**Whole-cell proteome of the human A2780 ovarian cancer cell line (1 to 222 of 4890)**

A2780 is a human ovarian cancer cell line that this study classed as endometrioid carcinoma. The cells were grown in DMEM with fetal bovine serum, non-essential amino acids and vitamins. They were lysed in boiling SDS buffer, digested with trypsin and analysed by label-free data-independent acquisition mass spectrometry. The profile was built as one of nine lines in a panel covering several ovarian cancer subtypes.

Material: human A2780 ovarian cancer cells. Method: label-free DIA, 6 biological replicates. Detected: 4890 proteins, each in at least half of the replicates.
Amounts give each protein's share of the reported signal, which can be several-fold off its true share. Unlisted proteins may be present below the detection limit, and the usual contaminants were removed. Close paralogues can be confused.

- H2AX, Histone H2AX [P16104]: 5.8%
- H4C1, Histone H4 [P62805]: 2.6%
- POTEF/ACTB/ACTG1/…, POTE ankyrin domain family member F [A5A3E0]: 1.9%
- EEF1A2, Elongation factor 1-alpha 2 [Q05639]: 1.6%
- ACTB/ACTG1, Actin, cytoplasmic 1 [P60709]: 1.4%
- H1-4/H1-3/H1-2, Histone H1.4 [P10412]: 1.3%
- PFN1, Profilin-1 [P07737]: 0.99%
- HSP90AB1, Heat shock protein HSP 90-beta [P08238]: 0.91%
- VIM, Vimentin [P08670]: 0.9%
- LDHA, L-lactate dehydrogenase A chain [P00338]: 0.76%
- GAPDH, Glyceraldehyde-3-phosphate dehydrogenase [P04406]: 0.73%
- HSPA8, Heat shock cognate 71 kDa protein [P11142]: 0.71%
- H2BC12/H2BC12L/H2BC5/…, Histone H2B type 1-K [O60814]: 0.7%
- LDHB, L-lactate dehydrogenase B chain [P07195]: 0.63%
- H1-5, Histone H1.5 [P16401]: 0.55%
- RPSA, Small ribosomal subunit protein uS2 [P08865]: 0.51%
- HNRNPA2B1, Heterogeneous nuclear ribonucleoproteins A2/B1 [P22626]: 0.46%
- HSPE1, 10 kDa heat shock protein, mitochondrial [P61604]: 0.45%
- PPIA, Peptidyl-prolyl cis-trans isomerase A [P62937]: 0.43%
- EEF1A1, Elongation factor 1-alpha 1 [P68104]: 0.42%
- ATP5F1B, ATP synthase F(1) complex subunit beta, mitochondrial [P06576]: 0.36%
- RPS27A, Ubiquitin-ribosomal protein eS31 fusion protein [P62979]: 0.36%
- HNRNPA1, Heterogeneous nuclear ribonucleoprotein A1 [P09651]: 0.35%
- PRDX6, Peroxiredoxin-6 [P30041]: 0.32%
- PKM, Pyruvate kinase PKM [P14618]: 0.31%
- FAU, Ubiquitin-like FUBI-ribosomal protein eS30 fusion protein [P62861]: 0.3%
- RAN, GTP-binding nuclear protein Ran [P62826]: 0.3%
- NCL, Nucleolin [P19338]: 0.3%
- MIF, Macrophage migration inhibitory factor [P14174]: 0.29%
- RPS25, Small ribosomal subunit protein eS25 [P62851]: 0.28%
- ENO1, Alpha-enolase [P06733]: 0.27%
- HNRNPC, Heterogeneous nuclear ribonucleoproteins C1/C2 [P07910]: 0.26%
- HSPA9, Stress-70 protein, mitochondrial [P38646]: 0.26%
- PRDX1, Peroxiredoxin-1 [Q06830]: 0.26%
- ALDOA, Fructose-bisphosphate aldolase A [P04075]: 0.26%
- RPL27A, Large ribosomal subunit protein uL15 [P46776]: 0.24%
- TUBA1C, Tubulin alpha-1C chain [Q9BQE3]: 0.24%
- ATP5F1A, ATP synthase F(1) complex subunit alpha, mitochondrial [P25705]: 0.23%
- H2BC26, Histone H2B type 3-B [Q8N257]: 0.23%
- TUBB, Tubulin beta chain [P07437]: 0.23%
- RPL26/RPL26L1, Large ribosomal subunit protein uL24 [P61254]: 0.23%
- EEF2, Elongation factor 2 [P13639]: 0.23%
- TUBB4A/TUBB/TUBB4B/…, Tubulin beta-4A chain [P04350]: 0.22%
- RPS19, Small ribosomal subunit protein eS19 [P39019]: 0.22%
- PSAT1, Phosphoserine aminotransferase [Q9Y617]: 0.22%
- HSPD1, 60 kDa heat shock protein, mitochondrial [P10809]: 0.21%
- RPS18, Small ribosomal subunit protein uS13 [P62269]: 0.21%
- RPS16, Small ribosomal subunit protein uS9 [P62249]: 0.21%
- HSPA5, Endoplasmic reticulum chaperone BiP [P11021]: 0.21%
- CALR, Calreticulin [P27797]: 0.21%
- RPS14, Small ribosomal subunit protein uS11 [P62263]: 0.19%
- RACK1, Small ribosomal subunit protein RACK1 [P63244]: 0.19%
- SRSF3, Serine/arginine-rich splicing factor 3 [P84103]: 0.18%
- TPI1, Triosephosphate isomerase [P60174]: 0.18%
- PTMA, Prothymosin alpha [P06454]: 0.17%
- RPS9, Small ribosomal subunit protein uS4 [P46781]: 0.17%
- EEF1B2, Elongation factor 1-beta [P24534]: 0.17%
- ACSL3, Fatty acid CoA ligase Acsl3 [O95573]: 0.17%
- PDIA3, Protein disulfide-isomerase A3 [P30101]: 0.17%
- MDH2, Malate dehydrogenase, mitochondrial [P40926]: 0.16%
- CFL1, Cofilin-1 [P23528]: 0.16%
- RPS6, Small ribosomal subunit protein eS6 [P62753]: 0.16%
- RPL6, Large ribosomal subunit protein eL6 [Q02878]: 0.16%
- RPL13, Large ribosomal subunit protein eL13 [P26373]: 0.16%
- NPM1, Nucleophosmin [P06748]: 0.15%
- YWHAZ, 14-3-3 protein zeta/delta [P63104]: 0.15%
- H2AC20/H2AC18, Histone H2A type 2-C [Q16777]: 0.15%
- TUBA4A/TUBA1C, Tubulin alpha-4A chain [P68366]: 0.15%
- RPL13A, Large ribosomal subunit protein uL13 [P40429]: 0.15%
- PPA2, Inorganic pyrophosphatase 2, mitochondrial [Q9H2U2]: 0.15%
- RPS15A, Small ribosomal subunit protein uS8 [P62244]: 0.15%
- SLC25A3, Solute carrier family 25 member 3 [Q00325]: 0.15%
- RPS4X, Small ribosomal subunit protein eS4, X isoform [P62701]: 0.14%
- RPL4, Large ribosomal subunit protein uL4 [P36578]: 0.14%
- PABPC1, Polyadenylate-binding protein 1 [P11940]: 0.14%
- RPL7, Large ribosomal subunit protein uL30 [P18124]: 0.14%
- RPL7A, Large ribosomal subunit protein eL8 [P62424]: 0.14%
- PHGDH, D-3-phosphoglycerate dehydrogenase [O43175]: 0.14%
- HSP90B1, Endoplasmin [P14625]: 0.13%
- VPS35, Vacuolar protein sorting-associated protein 35 [Q96QK1]: 0.13%
- ANXA5, Annexin A5 [P08758]: 0.13%
- ACTA1, Actin, alpha skeletal muscle [P68133]: 0.13%
- RPS3, Small ribosomal subunit protein uS3 [P23396]: 0.13%
- HSP90AA1, Heat shock protein HSP 90-alpha [P07900]: 0.13%
- CLPP, ATP-dependent Clp protease proteolytic subunit, mitochondrial [Q16740]: 0.13%
- HNRNPD, Heterogeneous nuclear ribonucleoprotein D0 [Q14103]: 0.13%
- STIP1, Stress-induced-phosphoprotein 1 [P31948]: 0.13%
- EEF1G, Elongation factor 1-gamma [P26641]: 0.13%
- RPL23, Large ribosomal subunit protein uL14 [P62829]: 0.13%
- EEF1D, Elongation factor 1-delta [P29692]: 0.12%
- DDX39A/DDX39B, ATP-dependent RNA helicase DDX39A [O00148]: 0.12%
- PSME1, Proteasome activator complex subunit 1 [Q06323]: 0.12%
- RPS2, Small ribosomal subunit protein uS5 [P15880]: 0.12%
- RPL15, Large ribosomal subunit protein eL15 [P61313]: 0.12%
- HNRNPK, Heterogeneous nuclear ribonucleoprotein K [P61978]: 0.12%
- CACYBP, Calcyclin-binding protein [Q9HB71]: 0.12%
- HNRNPU, Heterogeneous nuclear ribonucleoprotein U [Q00839]: 0.12%
- GSTP1, Glutathione S-transferase P [P09211]: 0.12%
- RPS7, Small ribosomal subunit protein eS7 [P62081]: 0.12%
- RPL18, Large ribosomal subunit protein eL18 [Q07020]: 0.12%
- CLIC1, Chloride intracellular channel protein 1 [O00299]: 0.12%
- NME1/NME2, Nucleoside diphosphate kinase A [P15531]: 0.12%
- MEST, Mesoderm-specific transcript homolog protein [Q5EB52]: 0.12%
- EIF4A1, Eukaryotic initiation factor 4A-I [P60842]: 0.11%
- STMN1, Stathmin [P16949]: 0.11%
- TMSB4X, Thymosin beta-4 [P62328]: 0.11%
- TXNDC12, Thioredoxin domain-containing protein 12 [O95881]: 0.11%
- RPS13, Small ribosomal subunit protein uS15 [P62277]: 0.11%
- HNRNPM, Heterogeneous nuclear ribonucleoprotein M [P52272]: 0.11%
- VCP, Transitional endoplasmic reticulum ATPase [P55072]: 0.11%
- RPL23A, Large ribosomal subunit protein uL23 [P62750]: 0.11%
- PRDX3, Thioredoxin-dependent peroxide reductase, mitochondrial [P30048]: 0.11%
- PPIB, Peptidyl-prolyl cis-trans isomerase B [P23284]: 0.1%
- TRIM28, Transcription intermediary factor 1-beta [Q13263]: 0.1%
- XRCC5, X-ray repair cross-complementing protein 5 [P13010]: 0.1%
- PGK1, Phosphoglycerate kinase 1 [P00558]: 0.1%
- SNRPD3, Small nuclear ribonucleoprotein Sm D3 [P62318]: 0.1%
- RPL3, Large ribosomal subunit protein uL3 [P39023]: 0.1%
- RBBP4/RBBP7, Histone-binding protein RBBP4 [Q09028]: 0.1%
- PRDX5, Peroxiredoxin-5, mitochondrial [P30044]: 0.1%
- RPLP0, Large ribosomal subunit protein uL10 [P05388]: 0.1%
- RPL30, Large ribosomal subunit protein eL30 [P62888]: 0.1%
- UBE2N, Ubiquitin-conjugating enzyme E2 N [P61088]: 0.1%
- VCL, Vinculin [P18206]: 0.1%
- AHCY, Adenosylhomocysteinase [P23526]: 0.099%
- ANP32A, Acidic leucine-rich nuclear phosphoprotein 32 family member A [P39687]: 0.098%
- FERMT2, Fermitin family homolog 2 [Q96AC1]: 0.098%
- H3-7, Histone H3-7 [Q5TEC6]: 0.098%
- MDH1, Malate dehydrogenase, cytoplasmic [P40925]: 0.098%
- RPS3A, Small ribosomal subunit protein eS1 [P61247]: 0.097%
- FBL, rRNA 2'-O-methyltransferase fibrillarin [P22087]: 0.097%
- MT-CO2, Cytochrome c oxidase subunit 2 [P00403]: 0.097%
- EPPK1, Epiplakin [P58107]: 0.097%
- SERPINH1, Serpin H1 [P50454]: 0.096%
- RPS21, Small ribosomal subunit protein eS21 [P63220]: 0.096%
- RPL17, Large ribosomal subunit protein uL22 [P18621]: 0.095%
- PHB1, Prohibitin 1 [P35232]: 0.093%
- CCT8, T-complex protein 1 subunit theta [P50990]: 0.093%
- LRPPRC, Leucine-rich PPR motif-containing protein, mitochondrial [P42704]: 0.092%
- RPL8, Large ribosomal subunit protein uL2 [P62917]: 0.091%
- PA2G4, Proliferation-associated protein 2G4 [Q9UQ80]: 0.09%
- EIF5A, Eukaryotic translation initiation factor 5A-1 [P63241]: 0.089%
- PPA1, Inorganic pyrophosphatase [Q15181]: 0.089%
- PTGES3, Prostaglandin E synthase 3 [Q15185]: 0.088%
- ILF2, Interleukin enhancer-binding factor 2 [Q12905]: 0.087%
- VDAC2, Non-selective voltage-gated ion channel VDAC2 [P45880]: 0.087%
- SSRP1, FACT complex subunit SSRP1 [Q08945]: 0.087%
- H1-3, Histone H1.3 [P16402]: 0.086%
- RPS8, Small ribosomal subunit protein eS8 [P62241]: 0.086%
- STAT1, Signal transducer and activator of transcription 1-alpha/beta [P42224]: 0.085%
- ATP5MG, ATP synthase F(0) complex subunit g, mitochondrial [O75964]: 0.085%
- DHX9, ATP-dependent RNA helicase A [Q08211]: 0.085%
- TXN, Thioredoxin [P10599]: 0.084%
- HNRNPDL, Heterogeneous nuclear ribonucleoprotein D-like [O14979]: 0.084%
- ERP29, Endoplasmic reticulum resident protein 29 [P30040]: 0.083%
- RPS12, Small ribosomal subunit protein eS12 [P25398]: 0.083%
- H2AZ1/H2AZ2, Histone H2A.Z [P0C0S5]: 0.083%
- GPI, Glucose-6-phosphate isomerase [P06744]: 0.081%
- RPL19, Large ribosomal subunit protein eL19 [P84098]: 0.081%
- FASN, Fatty acid synthase [P49327]: 0.081%
- RPL27, Large ribosomal subunit protein eL27 [P61353]: 0.08%
- TKT, Transketolase [P29401]: 0.08%
- SRSF7, Serine/arginine-rich splicing factor 7 [Q16629]: 0.079%
- PCBP1, Poly(rC)-binding protein 1 [Q15365]: 0.079%
- RPL14, Large ribosomal subunit protein eL14 [P50914]: 0.079%
- LRRC59, Leucine-rich repeat-containing protein 59 [Q96AG4]: 0.078%
- RABL6, Rab-like protein 6 [Q3YEC7]: 0.078%
- CLTC, Clathrin heavy chain 1 [Q00610]: 0.077%
- RPL38, Large ribosomal subunit protein eL38 [P63173]: 0.077%
- CDK1, Cyclin-dependent kinase 1 [P06493]: 0.077%
- EIF2S3, Eukaryotic translation initiation factor 2 subunit 3 [P41091]: 0.076%
- HADHB, Trifunctional enzyme subunit beta, mitochondrial [P55084]: 0.076%
- RPL34, Large ribosomal subunit protein eL34 [P49207]: 0.076%
- RCC2, Protein RCC2 [Q9P258]: 0.076%
- WARS1, Tryptophan--tRNA ligase, cytoplasmic [P23381]: 0.076%
- PDIA6, Protein disulfide-isomerase A6 [Q15084]: 0.075%
- KHSRP, Far upstream element-binding protein 2 [Q92945]: 0.074%
- PCNA, Proliferating cell nuclear antigen [P12004]: 0.074%
- PAFAH1B3, Platelet-activating factor acetylhydrolase IB subunit alpha1 [Q15102]: 0.073%
- PGD, 6-phosphogluconate dehydrogenase, decarboxylating [P52209]: 0.073%
- PDIA4, Protein disulfide-isomerase A4 [P13667]: 0.072%
- XRCC6, X-ray repair cross-complementing protein 6 [P12956]: 0.072%
- MCM7, DNA replication licensing factor MCM7 [P33993]: 0.072%
- SOD1, Superoxide dismutase [Cu-Zn] [P00441]: 0.071%
- SNRPD2, Small nuclear ribonucleoprotein Sm D2 [P62316]: 0.071%
- SSB, Lupus La protein [P05455]: 0.071%
- RAP1B/RAP1A, Ras-related protein Rap-1b [P61224]: 0.071%
- RPL24, Large ribosomal subunit protein eL24 [P83731]: 0.071%
- TUFM, Elongation factor Tu, mitochondrial [P49411]: 0.071%
- RPS17, Small ribosomal subunit protein eS17 [P08708]: 0.071%
- RPL18A, Large ribosomal subunit protein eL20 [Q02543]: 0.071%
- RPS28, Small ribosomal subunit protein eS28 [P62857]: 0.071%
- DDOST, Dolichyl-diphosphooligosaccharide--protein glycosyltransferase 48 kDa subunit [P39656]: 0.071%
- SFPQ, Splicing factor, proline- and glutamine-rich [P23246]: 0.07%
- SNU13, NHP2-like protein 1 [P55769]: 0.07%
- MAP4, Microtubule-associated protein 4 [P27816]: 0.07%
- DDB2, DNA damage-binding protein 2 [Q92466]: 0.07%
- RPL9, Large ribosomal subunit protein uL6 [P32969]: 0.069%
- SUB1, Activated RNA polymerase II transcriptional coactivator p15 [P53999]: 0.069%
- RPS11, Small ribosomal subunit protein uS17 [P62280]: 0.069%
- HNRNPH1, Heterogeneous nuclear ribonucleoprotein H [P31943]: 0.069%
- PEBP1, Phosphatidylethanolamine-binding protein 1 [P30086]: 0.068%
- ST13P5, Putative protein FAM10A5 [Q8NFI4]: 0.068%
- RAB7A, Ras-related protein Rab-7a [P51149]: 0.068%
- GANAB, Neutral alpha-glucosidase AB [Q14697]: 0.067%
- SLIRP, SRA stem-loop-interacting RNA-binding protein, mitochondrial [Q9GZT3]: 0.067%
- COX4I1, Cytochrome c oxidase subunit 4 isoform 1, mitochondrial [P13073]: 0.066%
- RPL31, Large ribosomal subunit protein eL31 [P62899]: 0.066%
- RPL21, Large ribosomal subunit protein eL21 [P46778]: 0.065%
- PRKDC, DNA-dependent protein kinase catalytic subunit [P78527]: 0.065%
- GARS1, Glycine--tRNA ligase [P41250]: 0.065%
- SNRNP70, U1 small nuclear ribonucleoprotein 70 kDa [P08621]: 0.064%
- GTF2I, General transcription factor II-I [P78347]: 0.064%
- RPL11, Large ribosomal subunit protein uL5 [P62913]: 0.064%
- WDR1, WD repeat-containing protein 1 [O75083]: 0.064%
- SLC25A5, ADP/ATP translocase 2 [P05141]: 0.063%
- LGALS1, Galectin-1 [P09382]: 0.063%
- MMP3, Stromelysin-1 [P08254]: 0.063%
- PFN2, Profilin-2 [P35080]: 0.062%
- ATIC, Bifunctional purine biosynthesis protein ATIC [P31939]: 0.062%
- TIMM23, Mitochondrial import inner membrane translocase subunit Tim23 [O14925]: 0.062%
- TXNDC17, Thioredoxin domain-containing protein 17 [Q9BRA2]: 0.062%

Histones, actin, translation elongation factors, chaperones and glycolytic enzymes lead the list, as expected for a lysate of proliferating cells. Vimentin ranks high, while epithelial keratins are not among the most abundant proteins, which fits the mesenchymal-like character of A2780. Phosphoserine aminotransferase (PSAT1), a serine-synthesis enzyme, also ranks high.